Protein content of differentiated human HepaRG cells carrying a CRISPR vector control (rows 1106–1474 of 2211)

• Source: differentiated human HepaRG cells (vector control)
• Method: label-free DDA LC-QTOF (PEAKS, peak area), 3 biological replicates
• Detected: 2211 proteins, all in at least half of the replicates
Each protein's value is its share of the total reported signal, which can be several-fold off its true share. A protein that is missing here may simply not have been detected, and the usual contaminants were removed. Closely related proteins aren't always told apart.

• TMED9 (Transmembrane emp24 domain-containing protein 9); 89 ppm
• ERP44 (Endoplasmic reticulum resident protein 44); 89 ppm
• RPS29 (Small ribosomal subunit protein uS14); 89 ppm
• PREP (Prolyl endopeptidase); 89 ppm
• TNPO1 (Transportin-1); 89 ppm
• AGMAT (Guanidino acid hydrolase, mitochondrial); 89 ppm
• BCL2L13 (Bcl-2-like protein 13); 89 ppm
• DSTN (Destrin); 88 ppm
• VPS4A (Vacuolar protein sorting-associated protein 4A); 88 ppm
• NDUFB10 (NADH dehydrogenase [ubiquinone] 1 beta subcomplex subunit 10); 88 ppm
• PURA (Transcriptional activator protein Pur-alpha); 88 ppm
• MAN2B1 (Lysosomal alpha-mannosidase); 88 ppm
• UMPS (Uridine 5'-monophosphate synthase); 87 ppm
• BZW1 (eIF5-mimic protein 2); 87 ppm
• GNG12 (Guanine nucleotide-binding protein G(I)/G(S)/G(O) subunit gamma-12); 87 ppm
• HSD11B1 (Corticosteroid 11-beta-dehydrogenase isozyme 1); 87 ppm
• NADK2 (NAD kinase 2 mitochondrial); 86 ppm
• ICAM1 (Intercellular adhesion molecule 1); 86 ppm
• SARNP (SAP domain-containing ribonucleoprotein); 86 ppm
• HMGCS1 (Hydroxymethylglutaryl-CoA synthase, cytoplasmic); 86 ppm
• PNP (Purine nucleoside phosphorylase); 86 ppm
• HSPH1 (Heat shock protein 105 kDa); 86 ppm
• SRP72 (Signal recognition particle subunit SRP72); 85 ppm
• LASP1 (LIM and SH3 domain protein 1); 85 ppm
• CDK5RAP3 (CDK5 regulatory subunit-associated protein 3); 85 ppm
• EIF3M (Eukaryotic translation initiation factor 3 subunit M); 85 ppm
• SRRT (Serrate RNA effector molecule homolog); 84 ppm
• SNRPGP15 (Putative small nuclear ribonucleoprotein G-like protein 15); 84 ppm, detected in 2 of 3
• HACD3 (Very-long-chain (3R)-3-hydroxyacyl-CoA dehydratase 3); 84 ppm
• TUBB2A (Tubulin beta-2A chain); 84 ppm
• PML (Protein PML); 84 ppm
• AP3B1 (AP-3 complex subunit beta-1); 84 ppm
• U2AF1 (Splicing factor U2AF 35 kDa subunit); 84 ppm
• SNRPA (U1 small nuclear ribonucleoprotein A); 83 ppm
• GSPT1 (Eukaryotic peptide chain release factor GTP-binding subunit ERF3A); 83 ppm
• CBX3 (Chromobox protein homolog 3); 83 ppm
• SRPRA (Signal recognition particle receptor subunit alpha); 83 ppm
• AP2A2 (AP-2 complex subunit alpha-2); 83 ppm
• CA2 (Carbonic anhydrase 2); 83 ppm
• FAM162A (Protein FAM162A); 83 ppm
• EIF2S3B (Eukaryotic translation initiation factor 2 subunit 3B); 82 ppm, detected in 2 of 3
• PDCD5 (Programmed cell death protein 5); 82 ppm
• TYMP (Thymidine phosphorylase); 82 ppm
• MRPS31 (Small ribosomal subunit protein mS31); 82 ppm
• DNM1L (Dynamin-1-like protein); 82 ppm
• BDH1 (D-beta-hydroxybutyrate dehydrogenase, mitochondrial); 81 ppm
• BAAT (Bile acid-CoA:amino acid N-acyltransferase); 81 ppm, detected in 2 of 3
• GRPEL1 (GrpE protein homolog 1, mitochondrial); 81 ppm
• BPNT1 (3'(2') 5'-bisphosphate nucleotidase 1); 81 ppm
• IAH1 (Isoamyl acetate-hydrolyzing esterase 1 homolog); 81 ppm
• UQCRH (Cytochrome b-c1 complex subunit 6, mitochondrial); 81 ppm
• UBE2M (NEDD8-conjugating enzyme Ubc12); 80 ppm
• IDH3G (Isocitrate dehydrogenase); 80 ppm, detected in 2 of 3
• LAMA5 (Laminin subunit alpha-5); 80 ppm
• FUCA2 (Plasma alpha-L-fucosidase); 80 ppm
• PSMB7 (Proteasome subunit beta type-7); 80 ppm
• DUSP3 (Dual specificity protein phosphatase 3); 80 ppm
• EIF6 (Eukaryotic translation initiation factor 6); 79 ppm
• SCO1 (Protein SCO1 homolog, mitochondrial); 79 ppm
• GNAO1 (Guanine nucleotide-binding protein G(o) subunit alpha); 79 ppm
• FLOT2 (Flotillin-2); 79 ppm
• IGF2BP2 (Insulin-like growth factor 2 mRNA-binding protein 2); 79 ppm
• GNAS (Guanine nucleotide-binding protein G(s) subunit alpha isoforms short); 79 ppm
• STOML2 (Stomatin-like protein 2, mitochondrial); 79 ppm
• ETF1 (Eukaryotic peptide chain release factor subunit 1); 79 ppm
• PSMD8 (26S proteasome non-ATPase regulatory subunit 8); 79 ppm
• ARL8A (ADP-ribosylation factor-like protein 8A); 79 ppm, detected in 2 of 3
• GAR1 (H/ACA ribonucleoprotein complex subunit 1); 78 ppm
• ACTG1 (Actin, cytoplasmic 2); 78 ppm
• ARHGAP1 (Rho GTPase-activating protein 1); 78 ppm
• LHPP (Phospholysine phosphohistidine inorganic pyrophosphate phosphatase); 78 ppm
• TMX1 (Thioredoxin-related transmembrane protein 1); 78 ppm
• THRAP3 (Thyroid hormone receptor-associated protein 3); 78 ppm
• NDUFA8 (NADH dehydrogenase [ubiquinone] 1 alpha subcomplex subunit 8); 78 ppm
• RBM14 (RNA-binding protein 14); 78 ppm
• GNS (N-acetylglucosamine-6-sulfatase); 78 ppm
• CISD1 (CDGSH iron-sulfur domain-containing protein 1); 78 ppm
• NUMA1 (Nuclear mitotic apparatus protein 1); 78 ppm
• MLYCD (Malonyl-CoA decarboxylase, mitochondrial); 77 ppm
• MYBBP1A (Myb-binding protein 1A); 77 ppm
• UBE4A (Ubiquitin conjugation factor E4 A); 77 ppm
• JUP (Junction plakoglobin); 77 ppm
• ERO1A (ERO1-like protein alpha); 77 ppm
• F11R (Junctional adhesion molecule A); 77 ppm
• GNAI2 (Guanine nucleotide-binding protein G(i) subunit alpha-2); 76 ppm
• ACSL3 (Fatty acid CoA ligase Acsl3); 76 ppm
• PGAM5 (Serine/threonine-protein phosphatase PGAM5, mitochondrial); 76 ppm
• IPO7 (Importin-7); 76 ppm
• SNX3 (Sorting nexin-3); 76 ppm, detected in 2 of 3
• MYDGF (Myeloid-derived growth factor); 76 ppm
• FKBP1A (Peptidyl-prolyl cis-trans isomerase FKBP1A); 75 ppm
• PGRMC2 (Membrane-associated progesterone receptor component 2); 75 ppm
• NAGA (Alpha-N-acetylgalactosaminidase); 75 ppm
• ACSF3 (Acyl-CoA synthetase family member 3 mitochondrial); 75 ppm
• STUB1 (E3 ubiquitin-protein ligase CHIP); 75 ppm
• PUF60 (Poly(U)-binding-splicing factor PUF60); 75 ppm
• TAPBP (Tapasin); 74 ppm
• RDH5 (11-cis retinol dehydrogenase); 74 ppm
• PRKAG1 (5'-AMP-activated protein kinase subunit gamma-1); 73 ppm
• CTH (Cystathionine gamma-lyase); 73 ppm
• SEC61A1 (Protein transport protein Sec61 subunit alpha isoform 1); 73 ppm
• MPDU1 (Mannose-P-dolichol utilization defect 1 protein); 73 ppm
• DIAPH1 (Protein diaphanous homolog 1); 73 ppm
• PMPCB (Mitochondrial-processing peptidase subunit beta); 73 ppm
• RBMXL1 (RNA binding motif protein, X-linked-like-1); 73 ppm
• MICOS13 (MICOS complex subunit MIC13); 73 ppm
• PSMB9 (Proteasome subunit beta); 72 ppm
• CAPZA1 (F-actin-capping protein subunit alpha-1); 72 ppm
• PFKL (ATP-dependent 6-phosphofructokinase, liver type); 72 ppm
• DYNLL1 (Dynein light chain 1, cytoplasmic); 72 ppm
• SRPRB (Signal recognition particle receptor subunit beta); 71 ppm
• NUCKS1 (Nuclear ubiquitous casein and cyclin-dependent kinase substrate 1); 71 ppm
• ABCB1 (ATP-dependent translocase ABCB1); 71 ppm
• LSM8 (U6 snRNA-associated Sm-like protein LSm8); 71 ppm
• TMED7 (Transmembrane emp24 domain-containing protein 7); 71 ppm
• TJP2 (Tight junction protein 2); 70 ppm
• RAB18 (Ras-related protein Rab-18); 70 ppm, detected in 2 of 3
• FTL (Ferritin light chain); 70 ppm
• PACSIN2 (Protein kinase C and casein kinase substrate in neurons protein 2); 70 ppm
• CARS1 (Cysteine--tRNA ligase, cytoplasmic); 70 ppm
• OCIAD2 (OCIA domain-containing protein 2); 69 ppm
• TRMT10C (tRNA methyltransferase 10 homolog C); 69 ppm
• ACTBL2 (Beta-actin-like protein 2); 69 ppm
• HINT2 (Adenosine 5'-monophosphoramidase HINT2); 69 ppm
• SRSF9 (Serine/arginine-rich-splicing factor 9); 69 ppm
• SNRNP200 (U5 small nuclear ribonucleoprotein 200 kDa helicase); 69 ppm
• SAA1 (Serum amyloid A-1 protein); 69 ppm
• SLIRP (SRA stem-loop-interacting RNA-binding protein mitochondrial); 69 ppm
• PDAP1 (28 kDa heat- and acid-stable phosphoprotein); 69 ppm
• RAB14 (Ras-related protein Rab-14); 68 ppm
• NAPG (Gamma-soluble NSF attachment protein); 68 ppm
• NUDT5 (ADP-sugar pyrophosphatase); 68 ppm
• COPE (Coatomer subunit epsilon); 68 ppm
• BPHL (Serine hydrolase BPHL); 68 ppm
• DCTN3 (Dynactin subunit 3); 68 ppm, detected in 2 of 3
• TPM4 (Tropomyosin alpha-4 chain); 68 ppm
• CHMP1B (Charged multivesicular body protein 1b); 67 ppm
• TM9SF4 (Transmembrane 9 superfamily member); 67 ppm
• ATP6V1H (V-type proton ATPase subunit H); 67 ppm
• ACOT9 (Acyl-coenzyme A thioesterase 9, mitochondrial); 67 ppm
• DYNLL2 (Dynein light chain 2, cytoplasmic); 67 ppm, detected in 2 of 3
• RPS15A (40S ribosomal protein S15a); 67 ppm
• CTSZ (Cathepsin Z); 66 ppm
• CISD2 (CDGSH iron-sulfur domain-containing protein 2); 66 ppm, detected in 2 of 3
• MRPS16 (Small ribosomal subunit protein bS16m); 65 ppm
• SDF4 (45 kDa calcium-binding protein); 65 ppm
• CHDH (Choline dehydrogenase, mitochondrial); 65 ppm, detected in 2 of 3
• NIPSNAP2 (Protein NipSnap homolog 2); 65 ppm
• LGALS3BP (Galectin-3-binding protein); 65 ppm
• PRMT5 (Protein arginine N-methyltransferase 5); 65 ppm
• PTGFRN (Prostaglandin F2 receptor negative regulator); 65 ppm
• SERPINA3 (Alpha-1-antichymotrypsin); 65 ppm
• EIF4B (Eukaryotic translation initiation factor 4B); 64 ppm
• HDHD5 (Haloacid dehalogenase-like hydrolase domain-containing 5); 64 ppm
• MGST3 (Microsomal glutathione S-transferase 3); 64 ppm
• DAP3 (Small ribosomal subunit protein mS29); 64 ppm, detected in 2 of 3
• TAF15 (TATA-binding protein-associated factor 2N); 64 ppm
• MARS1 (Methionine--tRNA ligase, cytoplasmic); 64 ppm, detected in 2 of 3
• NDUFA2 (NADH dehydrogenase [ubiquinone] 1 alpha subcomplex subunit 2); 64 ppm
• NUCB2 (Nucleobindin-2); 64 ppm
• ACTR1A (Alpha-centractin); 63 ppm
• SYNJ2BP-COX16 (SYNJ2BP-COX16 readthrough); 63 ppm
• SYNJ2BP (Synaptojanin-2-binding protein); 63 ppm
• CAPRIN1 (Caprin-1); 63 ppm
• UFD1 (Ubiquitin recognition factor in ER-associated degradation protein 1); 63 ppm
• ARPC5 (Actin-related protein 2/3 complex subunit 5); 63 ppm
• API5 (Apoptosis inhibitor 5); 63 ppm
• FLOT1 (Flotillin-1); 63 ppm
• HNRNPH2 (Heterogeneous nuclear ribonucleoprotein H2); 63 ppm
• SRP54 (Signal recognition particle subunit SRP54); 62 ppm
• TMEM109 (Voltage-gated monoatomic cation channel TMEM109); 62 ppm
• NIT1 (Deaminated glutathione amidase); 62 ppm
• RPRD1B (Regulation of nuclear pre-mRNA domain-containing protein 1B); 62 ppm
• GALE (UDP-glucose 4-epimerase); 62 ppm
• RMDN3 (Regulator of microtubule dynamics protein 3); 62 ppm
• CYFIP1 (Cytoplasmic FMR1-interacting protein 1); 62 ppm
• MIX23 (Protein MIX23); 62 ppm
• AFDN (Afadin); 62 ppm
• COPS4 (COP9 signalosome complex subunit 4); 61 ppm
• RTCA (RNA 3'-terminal phosphate cyclase); 61 ppm
• TOM1 (Target of Myb1 membrane trafficking protein); 61 ppm
• SAMHD1 (Deoxynucleoside triphosphate triphosphohydrolase SAMHD1); 61 ppm
• TXNDC12 (Thioredoxin domain-containing protein 12); 61 ppm, detected in 2 of 3
• RPL36AL (Ribosomal protein eL42-like); 61 ppm
• CUTA (Protein CutA); 61 ppm
• CYP4F2 (Cytochrome P450 4F2); 61 ppm
• ACOX1 (Peroxisomal acyl-coenzyme A oxidase 1); 61 ppm, detected in 2 of 3
• COX7A2L (Cytochrome c oxidase subunit 7A2-like, mitochondrial); 60 ppm, detected in 2 of 3
• PTPA (Serine/threonine-protein phosphatase 2A activator); 60 ppm
• SF1 (Splicing factor 1); 60 ppm
• STBD1 (Starch-binding domain-containing protein 1); 60 ppm
• CD151 (Tetraspanin); 60 ppm
• ALDH18A1 (Delta-1-pyrroline-5-carboxylate synthase); 60 ppm
• ALYREF (THO complex subunit 4); 59 ppm
• SLC25A6 (ADP/ATP translocase 3); 59 ppm
• CORO1B (Coronin-1B); 59 ppm
• PPP2R2A (Serine/threonine-protein phosphatase 2A 55 kDa regulatory subunit B alpha isoform); 59 ppm
• DAZAP1 (DAZ-associated protein 1); 59 ppm
• FUBP3 (Far upstream element-binding protein 3); 59 ppm
• TIMM9 (Mitochondrial import inner membrane translocase subunit Tim9); 59 ppm
• YBX1 (Y-box-binding protein 1); 59 ppm
• PECR (Peroxisomal trans-2-enoyl-CoA reductase); 59 ppm
• RAB8A (Ras-related protein Rab-8A); 58 ppm
• NDUFA13 (NADH dehydrogenase [ubiquinone] 1 alpha subcomplex subunit 13); 58 ppm, detected in 2 of 3
• BST2 (Bone marrow stromal antigen 2); 58 ppm
• MYG1 (MYG1 exonuclease); 58 ppm
• SACM1L (Phosphatidylinositide phosphatase SAC1); 58 ppm
• STT3A (Dolichyl-diphosphooligosaccharide--protein glycosyltransferase subunit STT3A); 57 ppm, detected in 2 of 3
• EIF3G (Eukaryotic translation initiation factor 3 subunit G); 57 ppm
• USP9X (Ubiquitin carboxyl-terminal hydrolase 9X); 57 ppm
• NCSTN (Nicastrin); 57 ppm
• BAG3 (BAG family molecular chaperone regulator 3); 57 ppm, detected in 2 of 3
• PFAS (Phosphoribosylformylglycinamidine synthase); 57 ppm, detected in 2 of 3
• L2HGDH (L-2-hydroxyglutarate dehydrogenase mitochondrial); 56 ppm, detected in 2 of 3
• NIBAN2 (Protein Niban 2); 56 ppm
• TLN2 (Talin-2); 56 ppm
• TMOD3 (Tropomodulin-3); 56 ppm
• GET3 (ATPase GET3); 56 ppm
• ASNA1; 56 ppm
• SKP1 (S-phase kinase-associated protein 1); 56 ppm, detected in 2 of 3
• RER1 (Protein RER1); 56 ppm
• H3-3A (Histone H3.3); 56 ppm
• CTPS1 (CTP synthase); 56 ppm, detected in 2 of 3
• ENPP1 (Ectonucleotide pyrophosphatase/phosphodiesterase family member 1); 56 ppm
• LUC7L2 (Putative RNA-binding protein Luc7-like 2); 56 ppm
• PICALM (Phosphatidylinositol-binding clathrin assembly protein); 56 ppm
• RPA3 (Replication protein A 14 kDa subunit); 56 ppm
• DLG1 (Disks large homolog 1); 56 ppm
• MRPS28 (Small ribosomal subunit protein bS1m); 55 ppm, detected in 2 of 3
• PTMA (Prothymosin alpha); 55 ppm
• EPPK1 (Epiplakin); 55 ppm
• CDIPT (CDP-diacylglycerol--inositol 3-phosphatidyltransferase); 55 ppm, detected in 2 of 3
• SUPT16H (FACT complex subunit SPT16); 55 ppm, detected in 2 of 3
• DEK (Protein DEK); 55 ppm
• RAD50 (DNA repair protein RAD50); 55 ppm
• STARD10 (START domain-containing protein 10); 55 ppm
• CCAR1 (Cell division cycle and apoptosis regulator protein 1); 55 ppm
• STIM1 (Stromal interaction molecule 1); 55 ppm
• KPNA6 (Importin subunit alpha-7); 55 ppm
• LRPAP1 (Alpha-2-macroglobulin receptor-associated protein); 55 ppm
• APOA1 (Apolipoprotein A-I); 55 ppm
• EIF3I (Eukaryotic translation initiation factor 3 subunit I); 54 ppm
• NASP (Nuclear autoantigenic sperm protein); 54 ppm
• XRN2 (5'-3' exoribonuclease 2); 54 ppm
• TCOF1 (Treacle protein); 54 ppm
• H2AC21 (Histone H2A type 2-B); 54 ppm
• ARL1 (ADP-ribosylation factor-like protein 1); 54 ppm
• DNAJC8 (DnaJ homolog subfamily C member 8); 54 ppm
• ACIN1 (Apoptotic chromatin condensation inducer in the nucleus); 54 ppm
• EEA1 (Early endosome antigen 1); 54 ppm, detected in 2 of 3
• TPD52L2 (Tumor protein D54); 54 ppm
• NDUFA6 (NADH dehydrogenase [ubiquinone] 1 alpha subcomplex subunit 6); 54 ppm
• RANBP1 (Ran-specific GTPase-activating protein); 54 ppm, detected in 2 of 3
• GDI1 (Rab GDP dissociation inhibitor alpha); 54 ppm
• DAD1 (Dolichyl-diphosphooligosaccharide--protein glycosyltransferase subunit DAD1); 54 ppm, detected in 2 of 3
• SF3A1 (Splicing factor 3A subunit 1); 54 ppm
• PRRC1 (Protein PRRC1); 54 ppm
• GNL3 (Guanine nucleotide-binding protein-like 3); 54 ppm
• BSG (Basigin); 54 ppm
• SAR1A (Small COPII coat GTPase SAR1A); 53 ppm
• ADHFE1 (Hydroxyacid-oxoacid transhydrogenase, mitochondrial); 53 ppm, detected in 2 of 3
• ADRM1 (Proteasomal ubiquitin receptor ADRM1); 53 ppm
• SCPEP1 (Retinoid-inducible serine carboxypeptidase); 52 ppm
• MT2A (Metallothionein-2); 52 ppm
• HMOX1 (Heme oxygenase 1); 52 ppm, detected in 2 of 3
• TMPO (Lamina-associated polypeptide 2 isoforms beta/gamma); 52 ppm
• AHSA1 (Activator of 90 kDa heat shock protein ATPase homolog 1); 52 ppm
• KANK2 (KN motif and ankyrin repeat domain-containing protein 2); 52 ppm, detected in 2 of 3
• POTEE (POTE ankyrin domain family member E); 52 ppm, detected in 2 of 3
• MANF (Mesencephalic astrocyte-derived neurotrophic factor); 51 ppm
• UQCR10 (Cytochrome b-c1 complex subunit 9); 51 ppm, detected in 2 of 3
• PTCD3 (Small ribosomal subunit protein mS39); 51 ppm
• CMC1 (COX assembly mitochondrial protein homolog); 51 ppm
• PES1 (Pescadillo homolog); 51 ppm
• CERS2 (Ceramide synthase 2); 51 ppm
• RRM2B (Ribonucleoside-diphosphate reductase subunit M2 B); 51 ppm
• NDUFS8 (NADH dehydrogenase [ubiquinone] iron-sulfur protein 8 mitochondrial); 51 ppm
• A0A1W2PQ90 (Zinc-hook domain-containing protein); 51 ppm
• PXMP2 (Peroxisomal membrane protein 2); 51 ppm
• STAT1 (Signal transducer and activator of transcription 1-alpha/beta); 51 ppm
• APOB (Apolipoprotein B-100); 51 ppm
• CRK (Adapter molecule crk); 51 ppm
• GLDC (Glycine dehydrogenase (decarboxylating), mitochondrial); 51 ppm, detected in 2 of 3
• PIR (Pirin); 51 ppm
• ATAD3C (ATPase family AAA domain-containing protein 3C); 51 ppm, detected in 2 of 3
• CXCL13 (C-X-C motif chemokine 13); 50 ppm
• HOGA1 (4-hydroxy-2-oxoglutarate aldolase, mitochondrial); 50 ppm
• PDHX (Pyruvate dehydrogenase protein X component, mitochondrial); 50 ppm
• SYNE1 (Nesprin-1); 50 ppm
• UPF1 (Regulator of nonsense transcripts 1); 50 ppm
• NUDT16 (U8 snoRNA-decapping enzyme); 50 ppm
• PRPS1 (Ribose-phosphate pyrophosphokinase 1); 50 ppm
• PRKRA (Interferon-inducible double-stranded RNA-dependent protein kinase activator A); 50 ppm
• CLTB (Clathrin light chain B); 50 ppm
• TMSB10 (Thymosin beta-10); 50 ppm, detected in 2 of 3
• RRAS (Ras-related protein R-Ras); 50 ppm
• SUB1 (Activated RNA polymerase II transcriptional coactivator p15); 49 ppm
• DDX19A (ATP-dependent RNA helicase DDX19A); 49 ppm
• AHSG (Alpha-2-HS-glycoprotein); 49 ppm
• ATP5MK (ATP synthase F(0) complex subunit k, mitochondrial); 49 ppm
• MTDH (Protein LYRIC); 49 ppm
• PDXDC1 (Pyridoxal-dependent decarboxylase domain-containing protein 1); 49 ppm
• ESYT2 (Extended synaptotagmin-2); 49 ppm
• TMEM214 (Transmembrane protein 214); 49 ppm
• GBA (Glucosylceramidase); 49 ppm, detected in 2 of 3
• FKBP11 (Peptidylprolyl isomerase); 49 ppm
• CTTN (Src substrate cortactin); 49 ppm, detected in 2 of 3
• EIF2S2 (Eukaryotic translation initiation factor 2 subunit 2); 49 ppm
• DDX46 (Probable ATP-dependent RNA helicase DDX46); 49 ppm
• CDH2 (Cadherin-2); 49 ppm
• PCBD1 (Pterin-4-alpha-carbinolamine dehydratase); 48 ppm
• STRAP (Serine-threonine kinase receptor-associated protein); 48 ppm
• SEC24B (Protein transport protein Sec24B); 48 ppm
• LAMB1 (Laminin subunit beta-1); 48 ppm
• SUMO2 (Small ubiquitin-related modifier 2); 48 ppm
• HDHD2 (Haloacid dehalogenase-like hydrolase domain-containing protein 2); 48 ppm
• SMC1A (Structural maintenance of chromosomes protein); 48 ppm
• GM2A (Ganglioside GM2 activator); 47 ppm
• ITGAV (Integrin alpha-V); 47 ppm
• FERMT2 (Fermitin family homolog 2); 47 ppm
• PAFAH1B1 (Platelet-activating factor acetylhydrolase IB subunit beta); 47 ppm, detected in 2 of 3
• FAM98B (Protein FAM98B); 47 ppm
• MBNL1 (Muscleblind-like protein 1); 47 ppm
• UBXN1 (UBX domain-containing protein 1); 47 ppm
• MT1X (Metallothionein-1X); 47 ppm
• INS (Insulin); 47 ppm, detected in 2 of 3
• INS-IGF2 (Insulin, isoform 2); 47 ppm, detected in 2 of 3
• PGM3 (Phosphoacetylglucosamine mutase); 47 ppm
• ATP5IF1 (ATPase inhibitor, mitochondrial); 47 ppm
• DNAJA3 (DnaJ homolog subfamily A member 3, mitochondrial); 46 ppm
• CRKL (Crk-like protein); 46 ppm
• MTAP (S-methyl-5'-thioadenosine phosphorylase); 46 ppm
• RBBP7 (Histone-binding protein RBBP7); 46 ppm
• A0A3B3IS95 (L-lactate dehydrogenase); 46 ppm, detected in 2 of 3
• LDHB (L-lactate dehydrogenase B chain); 46 ppm, detected in 2 of 3
• NME3 (Nucleoside diphosphate kinase 3); 46 ppm, detected in 2 of 3
• FARSA (Phenylalanine--tRNA ligase alpha subunit); 46 ppm
• SLC1A5 (Neutral amino acid transporter B(0)); 45 ppm
• MRPS7 (28S ribosomal protein S7 mitochondrial); 45 ppm
• NUP155 (Nuclear pore complex protein Nup155); 45 ppm
• GMPPA (Mannose-1-phosphate guanylyltransferase regulatory subunit alpha); 45 ppm
• SEC23B (Protein transport protein Sec23B); 45 ppm
• ARPC1B (Actin-related protein 2/3 complex subunit 1B); 45 ppm
• BAX (Apoptosis regulator BAX); 45 ppm
• ARF6 (ADP-ribosylation factor 6); 45 ppm
• SLC27A2 (Long-chain fatty acid transport protein 2); 45 ppm
• PKLR (Pyruvate kinase PKLR); 44 ppm
• S100A13 (Protein S100-A13); 44 ppm
• HNRNPDL (Heterogeneous nuclear ribonucleoprotein D-like isoform CRA_b); 44 ppm
• HPGD (15-hydroxyprostaglandin dehydrogenase); 44 ppm
• CLUH (Clustered mitochondria protein homolog); 44 ppm
• EIF1 (Eukaryotic translation initiation factor 1); 43 ppm
• RBBP4 (Histone-binding protein RBBP4); 43 ppm
• SIGMAR1 (Sigma non-opioid intracellular receptor 1); 43 ppm, detected in 2 of 3
• PDIA5 (Protein disulfide-isomerase A5); 43 ppm
• PEG10 (Retrotransposon-derived protein PEG10); 43 ppm
• EHD4 (EH domain-containing protein 4); 42 ppm
• PDP1 ([Pyruvate dehydrogenase [acetyl-transferring]]-phosphatase 1, mitochondrial); 42 ppm
• SP100 (Nuclear autoantigen Sp-100); 42 ppm
• COPZ1 (Coatomer subunit zeta-1); 42 ppm
• GALNT2 (Polypeptide N-acetylgalactosaminyltransferase 2); 41 ppm
• NDRG1 (Protein NDRG1); 41 ppm
• CBR4 (3-oxoacyl-[acyl-carrier-protein] reductase); 41 ppm
• EPS8L2 (Epidermal growth factor receptor kinase substrate 8-like protein 2); 41 ppm
• PCK1 (Phosphoenolpyruvate carboxykinase, cytosolic [GTP]); 41 ppm, detected in 2 of 3
• VAMP2 (Vesicle-associated membrane protein 2); 41 ppm, detected in 2 of 3
• SRSF11 (Serine/arginine-rich-splicing factor 11); 41 ppm
• DRG1 (Developmentally-regulated GTP-binding protein 1); 41 ppm
• HEBP1 (Heme-binding protein 1); 41 ppm